# SWAP70 – Switching B cell complex subunit SWAP70 in Equus caballus

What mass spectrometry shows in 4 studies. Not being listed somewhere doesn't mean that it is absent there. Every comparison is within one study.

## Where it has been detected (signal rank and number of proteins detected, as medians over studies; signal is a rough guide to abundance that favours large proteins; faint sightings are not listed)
- right atrium  rank 780 of 4800 (1 study)
- right ventricle  rank 800 of 4600 (1 study)
- superficial digital flexor tendon  rank 800 of 4600 (1 study)
- left atrium  rank 800 of 4500 (1 study)
- left ventricle  rank 790 of 4500 (1 study)
- common digital extensor tendon  rank 900 of 3800 (1 study)
- articular cartilage  rank 810 of 3000 (1 study)
- deep digital flexor tendon  rank 930 of 3900 (1 study)
- myofibroblasts  rank 1800 of 3200 (1 study)